Title: PACSIN2 Protein kinase C and casein kinase substrate in neurons 2 in Macaca fascicularis

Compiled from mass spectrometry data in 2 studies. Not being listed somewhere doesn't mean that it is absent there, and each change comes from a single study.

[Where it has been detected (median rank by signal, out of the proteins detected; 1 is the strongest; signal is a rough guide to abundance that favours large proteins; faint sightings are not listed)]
spinal cord; #1300 of 5200 (1 study)
cerebral cortex; #2000 of 5300 (1 study)

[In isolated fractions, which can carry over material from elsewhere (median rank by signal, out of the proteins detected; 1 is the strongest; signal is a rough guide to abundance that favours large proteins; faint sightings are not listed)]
cerebral cortex, synaptosomes; #2000 of 7900 (1 study)